Title: Cln3 Battenin, Rattus norvegicus

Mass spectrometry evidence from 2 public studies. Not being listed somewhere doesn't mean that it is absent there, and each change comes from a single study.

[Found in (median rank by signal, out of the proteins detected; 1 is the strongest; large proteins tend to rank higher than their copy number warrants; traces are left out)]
- INS-1E cells	rank 5600 of 10000 (1 study)

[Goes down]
- 7-day myotubes vs undifferentiated myoblasts, in membrane-enriched fraction of rat L6 myoblast cell line differentiated into myotubes: 1.4× (n=3)

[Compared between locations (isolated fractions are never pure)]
- membrane fraction vs total lysate, in Rattus norvegicus INS-1E cells: 1.6× higher (n=3)